== cg10407, Juvenile hormone binding protein 5, isoform C, Drosophila melanogaster ==

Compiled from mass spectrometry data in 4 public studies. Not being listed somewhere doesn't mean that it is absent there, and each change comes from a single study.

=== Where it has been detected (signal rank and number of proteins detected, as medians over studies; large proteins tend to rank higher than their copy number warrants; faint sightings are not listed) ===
  whole body — rank 810 of 3100 (3 studies, 460 to 2000)
  male accessory gland — rank 610 of 1500 (1 study)
  female reproductive tract — rank 700 of 1700 (1 study)